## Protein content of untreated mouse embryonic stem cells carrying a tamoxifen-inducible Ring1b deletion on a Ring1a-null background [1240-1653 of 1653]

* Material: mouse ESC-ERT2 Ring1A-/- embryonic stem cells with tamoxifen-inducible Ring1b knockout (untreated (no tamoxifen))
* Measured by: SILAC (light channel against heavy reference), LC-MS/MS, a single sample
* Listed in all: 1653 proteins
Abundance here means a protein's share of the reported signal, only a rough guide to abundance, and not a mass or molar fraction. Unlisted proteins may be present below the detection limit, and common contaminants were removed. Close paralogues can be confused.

| symbol | description | share (ppm) |
| --- | --- | --- |
| Cops6 | COP9 signalosome complex subunit 6 | 23 |
| Sdf2l1 | Stromal cell-derived factor 2-like protein 1 | 23 |
| Csnk2a2 | Casein kinase II subunit alpha' | 23 |
| Ppp2r1b | Serine/threonine-protein phosphatase 2A 65 kDa regulatory subunit A beta isoform | 23 |
| Atp13a1 | Endoplasmic reticulum transmembrane helix translocase | 23 |
| Fkbp8 | Peptidyl-prolyl cis-trans isomerase FKBP8 | 23 |
| Cpsf3 | Cleavage and polyadenylation specificity factor subunit 3 | 23 |
| Epb41l1 | Band 4.1-like protein 1 | 22 |
| Metap2 | Methionine aminopeptidase 2 | 22 |
| Sarnp | SAP domain-containing ribonucleoprotein | 22 |
| Xpo7 | Exportin-7 | 22 |
| Mpi | Mannose-6-phosphate isomerase | 22 |
| Pdcd5 | Programmed cell death protein 5 | 22 |
| Dnttip2 | Deoxynucleotidyltransferase terminal-interacting protein 2 | 22 |
| Rcn1 | Reticulocalbin-1 | 22 |
| Cstf1 | Cleavage stimulation factor subunit 1 | 22 |
| Atp6v1c1 | V-type proton ATPase subunit C 1 | 22 |
| Edc4 | Enhancer of mRNA-decapping protein 4 | 21 |
| Bysl | Bystin | 21 |
| Smarca4 | SWI/SNF-related matrix-associated actin-dependent regulator of chromatin subfamily A member 4 | 21 |
| Pdap1 | 28 kDa heat- and acid-stable phosphoprotein | 21 |
| Mesd | LRP chaperone MESD | 21 |
| Dbt | Lipoamide acyltransferase component of branched-chain alpha-keto acid dehydrogenase complex, mitochondrial | 21 |
| Ubtf | Nucleolar transcription factor 1 | 21 |
| Nudcd1 | NudC domain-containing protein 1 | 21 |
| Myl12b/Myl9 | Myosin regulatory light chain 12B | 21 |
| Cnpy2 | Protein canopy homolog 2 | 21 |
| Nherf1 | Na(+)/H(+) exchange regulatory cofactor NHE-RF1 | 21 |
| Ndufa4 | Cytochrome c oxidase subunit NDUFA4 | 21 |
| Ythdc1 | YTH domain-containing protein 1 | 21 |
| Mtco2 | Cytochrome c oxidase subunit 2 | 21 |
| Xpo5 | Exportin-5 | 20 |
| Eif4e | Eukaryotic translation initiation factor 4E | 20 |
| Chchd2 | Coiled-coil-helix-coiled-coil-helix domain-containing protein 2 | 20 |
| Arf5 | ADP-ribosylation factor 5 | 20 |
| Dimt1 | Dimethyladenosine transferase | 20 |
| Rbm42 | RNA-binding protein 42 | 20 |
| Atad1 | Outer mitochondrial transmembrane helix translocase | 20 |
| Nolc1 | Nucleolar and coiled-body phosphoprotein 1 | 20 |
| Clta | Clathrin light chain A | 19 |
| Esd | S-formylglutathione hydrolase | 19 |
| Mta2 | Metastasis-associated protein MTA2 | 19 |
| Nop16 | Nucleolar protein 16 | 19 |
| Pgm2 | Phosphopentomutase | 19 |
| Snx3 | Sorting nexin-3 | 19 |
| Fmr1 | Fragile X messenger ribonucleoprotein 1 | 19 |
| Noc3l | Nucleolar complex protein 3 homolog | 19 |
| Ephx2 | Bifunctional epoxide hydrolase 2 | 19 |
| Srsf2 | Serine/arginine-rich splicing factor 2 | 19 |
| Nup88 | Nuclear pore complex protein Nup88 | 19 |
| Tsg101 | Tumor susceptibility gene 101 protein | 19 |
| Tuba3a | Tubulin alpha-3 chain | 19 |
| Manf | Mesencephalic astrocyte-derived neurotrophic factor | 19 |
| Nup43 | Nucleoporin Nup43 | 19 |
| Denr | Density-regulated protein | 18 |
| Tmtc3 | Protein O-mannosyl-transferase TMTC3 | 18 |
| Nid1 | Nidogen-1 | 18 |
| Tbcb | Tubulin-folding cofactor B | 18 |
| Ubqln1 | Ubiquilin-1 | 18 |
| Spr | Sepiapterin reductase | 18 |
| Cdk11b | Cyclin-dependent kinase 11B | 18 |
| Cnot8 | CCR4-NOT transcription complex subunit 8 | 18 |
| Fbxo15 | F-box only protein 15 | 18 |
| P4ha1 | Prolyl 4-hydroxylase subunit alpha-1 | 18 |
| Tjp1 | Tight junction protein 1 | 18 |
| Mri1 | Methylthioribose-1-phosphate isomerase | 18 |
| Pou5f1 | POU domain, class 5, transcription factor 1 | 18 |
| Itpk1 | Inositol-tetrakisphosphate 1-kinase | 17 |
| Klhdc4 | Kelch domain-containing protein 4 | 17 |
| Pola1 | DNA polymerase alpha catalytic subunit | 17 |
| Nup54 | Nuclear pore complex protein Nup54 | 17 |
| Snrpf | Small nuclear ribonucleoprotein F | 17 |
| Ppif | Peptidyl-prolyl cis-trans isomerase F, mitochondrial | 17 |
| Lss | Lanosterol synthase | 17 |
| Xpot | Exportin-T | 17 |
| Pak2 | Serine/threonine-protein kinase PAK 2 | 17 |
| Rabif | Guanine nucleotide exchange factor MSS4 | 17 |
| Gnpnat1 | Glucosamine 6-phosphate N-acetyltransferase | 17 |
| Gpx4 | Phospholipid hydroperoxide glutathione peroxidase GPX4 | 17 |
| Tpm4 | Tropomyosin alpha-4 chain | 17 |
| Ca2 | Carbonic anhydrase 2 | 17 |
| Mdc1 | Mediator of DNA damage checkpoint protein 1 | 17 |
| Smarcd1 | SWI/SNF-related matrix-associated actin-dependent regulator of chromatin subfamily D member 1 | 16 |
| Naf1 | H/ACA ribonucleoprotein complex non-core subunit NAF1 | 16 |
| Mapk14 | Mitogen-activated protein kinase 14 | 16 |
| Kifc1 | Kinesin-like protein KIFC1 | 16 |
| Thoc2 | THO complex subunit 2 | 16 |
| Ddx20 | Probable ATP-dependent RNA helicase DDX20 | 16 |
| Nsfl1c | NSFL1 cofactor p47 | 16 |
| Thumpd1 | THUMP domain-containing protein 1 | 16 |
| Cul2 | Cullin-2 | 16 |
| Mrps26 | Small ribosomal subunit protein mS26 | 16 |
| Pnpt1 | Polyribonucleotide nucleotidyltransferase 1, mitochondrial | 16 |
| Apobec3 | DNA dC->dU-editing enzyme APOBEC-3 | 16 |
| Usp34 | Ubiquitin carboxyl-terminal hydrolase 34 | 16 |
| Uchl1 | Ubiquitin carboxyl-terminal hydrolase isozyme L1 | 15 |
| Emc1 | ER membrane protein complex subunit 1 | 15 |
| Lmnb2 | Lamin-B2 | 15 |
| Nacc1 | Nucleus accumbens-associated protein 1 | 15 |
| Lefty1/Lefty2 | Left-right determination factor 1 | 15 |
| Eral1 | GTPase Era, mitochondrial | 15 |
| Ptms | Parathymosin | 15 |
| Ndufv3 | NADH dehydrogenase [ubiquinone] flavoprotein 3, mitochondrial | 15 |
| Ankrd17 | Ankyrin repeat domain-containing protein 17 | 15 |
| Ddx17 | Probable ATP-dependent RNA helicase DDX17 | 15 |
| Epcam | Epithelial cell adhesion molecule | 15 |
| Ube2e1/Ube2e2/Ube2e3 | Ubiquitin-conjugating enzyme E2 E1 | 15 |
| Plk1 | Serine/threonine-protein kinase PLK1 | 15 |
| Cdc23 | Cell division cycle protein 23 homolog | 15 |
| Coro1b | Coronin-1B | 15 |
| Epha2 | Ephrin type-A receptor 2 | 15 |
| Shroom4/Shroom2/Shroom3 | Protein Shroom4 | 15 |
| Gnl2 | Nucleolar GTP-binding protein 2 | 14 |
| Mvp | Major vault protein | 14 |
| Cdk4 | Cyclin-dependent kinase 4 | 14 |
| Fis1 | Mitochondrial fission 1 protein | 14 |
| Guk1 | Guanylate kinase | 14 |
| Poldip2 | Polymerase delta-interacting protein 2 | 14 |
| Atxn2l | Ataxin-2-like protein | 14 |
| Prpf40a | Pre-mRNA-processing factor 40 homolog A | 14 |
| Smc3 | Structural maintenance of chromosomes protein 3 | 14 |
| Icam1 | Intercellular adhesion molecule 1 | 14 |
| Otud4 | OTU domain-containing protein 4 | 14 |
| Msmo1 | Methylsterol monooxygenase 1 | 14 |
| Wbp2 | WW domain-binding protein 2 | 14 |
| Nmd3 | 60S ribosomal export protein NMD3 | 13 |
| Por | NADPH--cytochrome P450 reductase | 13 |
| Tbcd | Tubulin-specific chaperone D | 13 |
| Slirp | SRA stem-loop-interacting RNA-binding protein, mitochondrial | 13 |
| Ada | Adenosine deaminase | 13 |
| Bub3 | Mitotic checkpoint protein BUB3 | 13 |
| Ube2s | Ubiquitin-conjugating enzyme E2 S | 13 |
| Cul1 | Cullin-1 | 13 |
| Ubr2 | E3 ubiquitin-protein ligase UBR2 | 13 |
| Atp5mg | ATP synthase F(0) complex subunit g, mitochondrial | 13 |
| Rnmt | mRNA cap guanine-N(7) methyltransferase | 13 |
| Dnajc11 | DnaJ homolog subfamily C member 11 | 13 |
| Virma | Protein virilizer homolog | 13 |
| Ppp1r8 | Nuclear inhibitor of protein phosphatase 1 | 13 |
| Mix23 | Protein MIX23 | 13 |
| Ppm1g | Protein phosphatase 1G | 13 |
| Hadhb | Trifunctional enzyme subunit beta, mitochondrial | 13 |
| Timm8a1 | Mitochondrial import inner membrane translocase subunit Tim8 A | 13 |
| Cggbp1 | CGG triplet repeat-binding protein 1 | 13 |
| Slc2a1 | Solute carrier family 2, facilitated glucose transporter member 1 | 13 |
| Arhgef1 | Rho guanine nucleotide exchange factor 1 | 12 |
| Lasp1 | LIM and SH3 domain protein 1 | 12 |
| Cyp51a1 | Lanosterol 14-alpha demethylase | 12 |
| Crkl | Crk-like protein | 12 |
| Asah1 | Acid ceramidase | 12 |
| Snx2 | Sorting nexin-2 | 12 |
| Txndc5 | Thioredoxin domain-containing protein 5 | 12 |
| Myg1 | MYG1 exonuclease | 12 |
| Anln | Anillin | 12 |
| Samm50 | Sorting and assembly machinery component 50 homolog | 12 |
| Luc7l3 | Luc7-like protein 3 | 12 |
| Xpnpep1 | Xaa-Pro aminopeptidase 1 | 12 |
| Gclm | Glutamate--cysteine ligase regulatory subunit | 12 |
| Mms19 | MMS19 nucleotide excision repair protein homolog | 12 |
| Rpap3 | RNA polymerase II-associated protein 3 | 12 |
| Cds2 | Phosphatidate cytidylyltransferase 2 | 12 |
| Cox6b1 | Cytochrome c oxidase subunit 6B1 | 12 |
| Wars1 | Tryptophan--tRNA ligase, cytoplasmic | 12 |
| Jpt1 | Jupiter microtubule associated homolog 1 | 12 |
| Kif2a | Kinesin-like protein KIF2A | 12 |
| Mtdh | Protein LYRIC | 12 |
| Rfc4 | Replication factor C subunit 4 | 12 |
| Ckap5 | Cytoskeleton-associated protein 5 | 12 |
| Ppp2r5c | Serine/threonine-protein phosphatase 2A 56 kDa regulatory subunit gamma isoform | 12 |
| Cfap20 | Cilia- and flagella-associated protein 20 | 12 |
| Ppp5c | Serine/threonine-protein phosphatase 5 | 12 |
| Capn2 | Calpain-2 catalytic subunit | 12 |
| Tigar | Fructose-2,6-bisphosphatase TIGAR | 11 |
| Rbbp5 | Retinoblastoma-binding protein 5 | 11 |
| Emb | Embigin | 11 |
| Acat2 | Acetyl-CoA acetyltransferase, cytosolic | 11 |
| Carhsp1 | Calcium-regulated heat stable protein 1 | 11 |
| Mrfap1 | MORF4 family-associated protein 1 | 11 |
| Tbl2 | Transducin beta-like protein 2 | 11 |
| Smndc1 | Survival of motor neuron-related-splicing factor 30 | 11 |
| Clic1 | Chloride intracellular channel protein 1 | 11 |
| Rexo2 | Oligoribonuclease, mitochondrial | 11 |
| Srpk1 | SRSF protein kinase 1 | 11 |
| Prps2 | Ribose-phosphate pyrophosphokinase 2 | 11 |
| Krt19 | Keratin, type I cytoskeletal 19 | 11 |
| Ash2l | Set1/Ash2 histone methyltransferase complex subunit ASH2 | 11 |
| Tnpo2 | Transportin-2 | 11 |
| Mat2b | Methionine adenosyltransferase 2 subunit beta | 11 |
| Surf6 | Surfeit locus protein 6 | 11 |
| Oxct1 | Succinyl-CoA:3-ketoacid coenzyme A transferase 1, mitochondrial | 11 |
| Lrrc40 | Leucine-rich repeat-containing protein 40 | 11 |
| Pck2 | Phosphoenolpyruvate carboxykinase [GTP], mitochondrial | 11 |
| Rnps1 | RNA-binding protein with serine-rich domain 1 | 10 |
| Llph | Protein LLP homolog | 10 |
| Niban1 | Protein Niban 1 | 10 |
| Exosc5 | Exosome complex component RRP46 | 10 |
| Rpl36a | Large ribosomal subunit protein eL42 | 10 |
| Utp6 | U3 small nucleolar RNA-associated protein 6 homolog | 10 |
| Cops5 | COP9 signalosome complex subunit 5 | 10 |
| Naa20 | N-alpha-acetyltransferase 20 | 10 |
| Pmvk | Phosphomevalonate kinase | 10 |
| Slc2a3 | Solute carrier family 2, facilitated glucose transporter member 3 | 10 |
| Lta4h | Leukotriene A-4 hydrolase | 10 |
| Ndufb3 | NADH dehydrogenase [ubiquinone] 1 beta subcomplex subunit 3 | 10 |
| Gsto1 | Glutathione S-transferase omega-1 | 10 |
| Impa2 | Inositol monophosphatase 2 | 10 |
| Sf3a2 | Splicing factor 3A subunit 2 | 10 |
| Enah | Protein enabled homolog | 9.9 |
| Lsm2 | U6 snRNA-associated Sm-like protein LSm2 | 9.9 |
| Atp5mf | ATP synthase F(0) complex subunit f, mitochondrial | 9.9 |
| Ap3b1 | AP-3 complex subunit beta-1 | 9.8 |
| Ints1 | Integrator complex subunit 1 | 9.7 |
| Ndufb5 | NADH dehydrogenase [ubiquinone] 1 beta subcomplex subunit 5, mitochondrial | 9.6 |
| Sart3 | Spliceosome associated factor 3, U4/U6 recycling protein | 9.6 |
| RtcA | RNA 3'-terminal phosphate cyclase | 9.6 |
| Acot7 | Cytosolic acyl coenzyme A thioester hydrolase | 9.5 |
| Map4 | Microtubule-associated protein 4 | 9.5 |
| Cfdp1 | Craniofacial development protein 1 | 9.5 |
| Snrpc | U1 small nuclear ribonucleoprotein C | 9.4 |
| Rbm27 | RNA-binding protein 27 | 9.4 |
| Tagln | Transgelin | 9.4 |
| Arhgap1 | Rho GTPase-activating protein 1 | 9.4 |
| Pold3 | DNA polymerase delta subunit 3 | 9.4 |
| Sytl4 | Synaptotagmin-like protein 4 | 9.4 |
| Prdx5 | Peroxiredoxin-5, mitochondrial | 9.3 |
| Twf2 | Twinfilin-2 | 9.3 |
| Thoc3 | THO complex subunit 3 | 9.3 |
| Prpf4 | U4/U6 small nuclear ribonucleoprotein Prp4 | 9.2 |
| Pfdn6 | Prefoldin subunit 6 | 9.2 |
| Gtf2f2 | General transcription factor IIF subunit 2 | 9.1 |
| Fads2 | Acyl-CoA 6-desaturase | 9.1 |
| Pold1 | DNA polymerase delta catalytic subunit | 9.1 |
| Pin1 | Peptidyl-prolyl cis-trans isomerase NIMA-interacting 1 | 8.8 |
| Pfdn1 | Prefoldin subunit 1 | 8.7 |
| Far1 | Fatty acyl-CoA reductase 1 | 8.7 |
| Prkag1 | 5'-AMP-activated protein kinase subunit gamma-1 | 8.5 |
| Cdc5l | Cell division cycle 5-like protein | 8.5 |
| Mccc2 | Methylcrotonoyl-CoA carboxylase beta chain, mitochondrial | 8.4 |
| Nol10 | Nucleolar protein 10 | 8.3 |
| Dynlrb1 | Dynein light chain roadblock-type 1 | 8.3 |
| Cpne3 | Copine-3 | 8.3 |
| Psmg2 | Proteasome assembly chaperone 2 | 8.2 |
| Cul3 | Cullin-3 | 8.2 |
| Psmg1 | Proteasome assembly chaperone 1 | 8 |
| Seh1l | Nucleoporin SEH1 | 8 |
| Dap3 | Small ribosomal subunit protein mS29 | 7.9 |
| Syne2 | Nesprin-2 | 7.9 |
| Hpcal1/Hpca | Hippocalcin-like protein 1 | 7.7 |
| Ostf1 | Osteoclast-stimulating factor 1 | 7.6 |
| Nol11 | Nucleolar protein 11 | 7.6 |
| Fkbp11 | Peptidyl-prolyl cis-trans isomerase FKBP11 | 7.6 |
| Ggct | Gamma-glutamylcyclotransferase | 7.5 |
| Pdcl3 | Phosducin-like protein 3 | 7.5 |
| Ddah2 | Putative hydrolase DDAH2 | 7.5 |
| Ube2v1 | Ubiquitin-conjugating enzyme E2 variant 1 | 7.5 |
| Ints14 | Integrator complex subunit 14 | 7.5 |
| Bud31 | Protein BUD31 homolog | 7.5 |
| Pcyox1l | Prenylcysteine oxidase 1-like | 7.3 |
| Plekhf1 | Pleckstrin homology domain-containing family F member 1 | 7.3 |
| Vps4b | Vacuolar protein sorting-associated protein 4B | 7.2 |
| Fen1 | Flap endonuclease 1 | 7.2 |
| Rab5a | Ras-related protein Rab-5A | 7.1 |
| Sall4 | Sal-like protein 4 | 7.1 |
| Kntc1 | Kinetochore-associated protein 1 | 7.1 |
| Rab1b | Ras-related protein Rab-1B | 7.1 |
| Ric1 | Guanine nucleotide exchange factor subunit RIC1 | 7.1 |
| Cdk2 | Cyclin-dependent kinase 2 | 6.9 |
| Glod4 | Glyoxalase domain-containing protein 4 | 6.9 |
| Smpd4 | Sphingomyelin phosphodiesterase 4 | 6.9 |
| Utp15 | U3 small nucleolar RNA-associated protein 15 homolog | 6.8 |
| Zwilch | Protein zwilch homolog | 6.8 |
| Hibadh | 3-hydroxyisobutyrate dehydrogenase, mitochondrial | 6.7 |
| Pafah1b1 | Platelet-activating factor acetylhydrolase IB subunit beta | 6.7 |
| Pmm1 | Phosphomannomutase 1 | 6.6 |
| Ints10 | Integrator complex subunit 10 | 6.6 |
| Zscan4c | Zinc finger and SCAN domain containing protein 4C | 6.6 |
| Cops7b | COP9 signalosome complex subunit 7b | 6.5 |
| Spin1/Spin2c | Spindlin-1 | 6.5 |
| Edc3 | Enhancer of mRNA-decapping protein 3 | 6.4 |
| Atp6v0d1 | V-type proton ATPase subunit d 1 | 6.4 |
| Ptpa | Serine/threonine-protein phosphatase 2A activator | 6.4 |
| Pfdn5 | Prefoldin subunit 5 | 6.3 |
| Wtap | Pre-mRNA-splicing regulator WTAP | 6.2 |
| Nop2 | 28S rRNA (cytosine-C(5))-methyltransferase | 6.2 |
| Acad9 | Complex I assembly factor ACAD9, mitochondrial | 6.2 |
| Atp5pf | ATP synthase peripheral stalk subunit F6, mitochondrial | 6 |
| Timm44 | Mitochondrial import inner membrane translocase subunit TIM44 | 5.9 |
| Acp6 | Lysophosphatidic acid phosphatase type 6 | 5.8 |
| Mlec | Malectin | 5.8 |
| Mtap | S-methyl-5'-thioadenosine phosphorylase | 5.8 |
| Zc3h14 | Zinc finger CCCH domain-containing protein 14 | 5.8 |
| Cebpz | CCAAT/enhancer-binding protein zeta | 5.7 |
| Elovl5 | Very long chain fatty acid elongase 5 | 5.7 |
| Cab39 | Calcium-binding protein 39 | 5.7 |
| Kat7 | Histone acetyltransferase KAT7 | 5.7 |
| Rbm15 | RNA-binding protein 15 | 5.7 |
| Bpnt1 | 3'(2'),5'-bisphosphate nucleotidase 1 | 5.5 |
| Rab21 | Ras-related protein Rab-21 | 5.5 |
| Numa1 | Nuclear mitotic apparatus protein 1 | 5.5 |
| Ewsr1 | RNA-binding protein EWS | 5.5 |
| Mrpl15 | Large ribosomal subunit protein uL15m | 5.4 |
| Sumo1 | Small ubiquitin-related modifier 1 | 5.3 |
| Crnkl1 | Crooked neck-like protein 1 | 5.2 |
| Rfc3 | Replication factor C subunit 3 | 5.2 |
| Snw1 | SNW domain-containing protein 1 | 5.2 |
| Tpd52l2 | Tumor protein D54 | 5.2 |
| Mrps22 | Small ribosomal subunit protein mS22 | 5.1 |
| Dync1li1 | Cytoplasmic dynein 1 light intermediate chain 1 | 5.1 |
| Chchd5 | Coiled-coil-helix-coiled-coil-helix domain-containing protein 5 | 5 |
| Dctn2 | Dynactin subunit 2 | 5 |
| Timm8b | Mitochondrial import inner membrane translocase subunit Tim8 B | 5 |
| Tbca | Tubulin-specific chaperone A | 5 |
| Ddx47 | Probable ATP-dependent RNA helicase DDX47 | 5 |
| Lamtor2 | Ragulator complex protein LAMTOR2 | 4.9 |
| Erlin2 | Erlin-2 | 4.7 |
| Ilkap | Integrin-linked kinase-associated serine/threonine phosphatase 2C | 4.7 |
| Nrdc | Nardilysin | 4.7 |
| Hint2 | Adenosine 5'-monophosphoramidase HINT2 | 4.6 |
| Rars2 | Probable arginine--tRNA ligase, mitochondrial | 4.6 |
| Nelfa | Negative elongation factor A | 4.6 |
| Rcor2 | REST corepressor 2 | 4.6 |
| Bclaf1 | Bcl-2-associated transcription factor 1 | 4.5 |
| Cdk9 | Cyclin-dependent kinase 9 | 4.5 |
| Eif4ebp1 | Eukaryotic translation initiation factor 4E-binding protein 1 | 4.5 |
| H1-5 | Histone H1.5 | 4.5 |
| Q9D937 | Uncharacterized protein C11orf98 homolog | 4.5 |
| Gtf2e2 | General transcription factor IIE subunit 2 | 4.4 |
| Rbpj | Recombining binding protein suppressor of hairless | 4.4 |
| Mrps6 | Small ribosomal subunit protein bS6m | 4.4 |
| Thrap3 | Thyroid hormone receptor-associated protein 3 | 4.4 |
| Ugdh | UDP-glucose 6-dehydrogenase | 4.4 |
| Cisd1 | CDGSH iron-sulfur domain-containing protein 1 | 4.3 |
| Akap8 | A-kinase anchor protein 8 | 4.2 |
| Dhfr | Dihydrofolate reductase | 4.2 |
| Exoc4 | Exocyst complex component 4 | 4.2 |
| Tasor | Protein TASOR | 4.2 |
| Bsg | Basigin | 4.2 |
| Daxx | Death domain-associated protein 6 | 4.2 |
| Fam98a | Protein FAM98A | 4.1 |
| Zdbf2 | DBF4-type zinc finger-containing protein 2 homolog | 4.1 |
| Rpl29 | Large ribosomal subunit protein eL29 | 4.1 |
| Znf423 | Zinc finger protein 423 | 4.1 |
| Cdc73 | Parafibromin | 4 |
| Armt1 | Damage-control phosphatase ARMT1 | 4 |
| Sntb2 | Beta-2-syntrophin | 4 |
| Rbx1 | E3 ubiquitin-protein ligase RBX1 | 4 |
| Atp5f1e | ATP synthase F(1) complex subunit epsilon, mitochondrial | 4 |
| Timm9 | Mitochondrial import inner membrane translocase subunit Tim9 | 3.9 |
| Hspbp1 | Hsp70-binding protein 1 | 3.9 |
| Lima1 | LIM domain and actin-binding protein 1 | 3.9 |
| Nfatc2ip | NFATC2-interacting protein | 3.9 |
| Xpo4 | Exportin-4 | 3.9 |
| Impa1 | Inositol monophosphatase 1 | 3.9 |
| Uap1l1 | UDP-N-acetylhexosamine pyrophosphorylase-like protein 1 | 3.9 |
| Gatad2a | Transcriptional repressor p66 alpha | 3.9 |
| Fmnl2 | Formin-like protein 2 | 3.9 |
| Tpp1 | Tripeptidyl-peptidase 1 | 3.8 |
| Cnot10 | CCR4-NOT transcription complex subunit 10 | 3.8 |
| Gfus | GDP-L-fucose synthase | 3.8 |
| Poldip3 | Polymerase delta-interacting protein 3 | 3.7 |
| Lin28a | Protein lin-28 homolog A | 3.7 |
| Larp7 | La-related protein 7 | 3.6 |
| Sptlc2 | Serine palmitoyltransferase 2 | 3.6 |
| Cpsf2 | Cleavage and polyadenylation specificity factor subunit 2 | 3.6 |
| Kif11 | Kinesin-like protein KIF11 | 3.6 |
| Oat | Ornithine aminotransferase, mitochondrial | 3.5 |
| Polr2l | DNA-directed RNA polymerases I, II, and III subunit RPABC5 | 3.5 |
| RO60 | RNA-binding protein Ro60 | 3.5 |
| Abcf2 | ATP-binding cassette sub-family F member 2 | 3.5 |
| Sart1 | U4/U6.U5 tri-snRNP-associated protein 1 | 3.4 |
| Rad21 | Double-strand-break repair protein rad21 homolog | 3.4 |
| Srp14 | Signal recognition particle 14 kDa protein | 3.3 |
| Mrpl18 | Large ribosomal subunit protein uL18m | 3.3 |
| Ssr4 | Translocon-associated protein subunit delta | 3.3 |
| Lamp1 | Lysosome-associated membrane glycoprotein 1 | 3.3 |
| Rab14 | Ras-related protein Rab-14 | 3.3 |
| Apoe | Apolipoprotein E | 3.2 |
| Dhrs1 | Dehydrogenase/reductase SDR family member 1 | 3.2 |
| Rps29 | Small ribosomal subunit protein uS14 | 3.1 |
| Ykt6 | Synaptobrevin homolog YKT6 | 3.1 |
| Nipsnap1 | Protein NipSnap homolog 1 | 3.1 |
| Emc8 | ER membrane protein complex subunit 8 | 3.1 |
| Dst | Dystonin | 3 |
| Vat1 | Synaptic vesicle membrane protein VAT-1 homolog | 3 |
| Espl1 | Separin | 3 |
| Atp1b1 | Sodium/potassium-transporting ATPase subunit beta-1 | 3 |
| Pcnp | PEST proteolytic signal-containing nuclear protein | 3 |
| Colgalt1 | Procollagen galactosyltransferase 1 | 2.9 |
| Tpd52 | Tumor protein D52 | 2.9 |
| Dctn3 | Dynactin subunit 3 | 2.8 |
| Ccar2 | Cell cycle and apoptosis regulator protein 2 | 2.7 |
| Copz1 | Coatomer subunit zeta-1 | 2.7 |
| Glul | Glutamine synthetase | 2.7 |
| Gabarapl2 | Gamma-aminobutyric acid receptor-associated protein-like 2 | 2.6 |
| Hexb | Beta-hexosaminidase subunit beta | 2.6 |
| Mcam | Cell surface glycoprotein MUC18 | 2.5 |
| Ap2a1 | AP-2 complex subunit alpha-1 | 2.4 |
| Luc7l2 | Putative RNA-binding protein Luc7-like 2 | 2.3 |
| Ap1g1 | AP-1 complex subunit gamma-1 | 2.1 |
| Thoc7 | THO complex subunit 7 homolog | 2.1 |
| Srrm2 | Serine/arginine repetitive matrix protein 2 | 2.1 |
| Prc1 | Protein regulator of cytokinesis 1 | 2.1 |
| Drg2 | Developmentally-regulated GTP-binding protein 2 | 2.1 |
| Cdv3 | Protein CDV3 | 2.1 |
| Nudt16l1 | Tudor-interacting repair regulator protein | 2 |
| Prpf3 | U4/U6 small nuclear ribonucleoprotein Prp3 | 2 |
| Usp10 | Ubiquitin carboxyl-terminal hydrolase 10 | 1.9 |
| Swi5 | DNA repair protein SWI5 homolog | 1.8 |
| Ppme1 | Protein phosphatase methylesterase 1 | 1.8 |
| Bub1b | Mitotic checkpoint serine/threonine-protein kinase BUB1 beta | 1.7 |
| Txnip | Thioredoxin-interacting protein | 1.7 |
| Ube2h | Ubiquitin-conjugating enzyme E2 H | 1.7 |
| Vac14 | Protein VAC14 homolog | 1.4 |
| Grb10 | Growth factor receptor-bound protein 10 | 1.1 |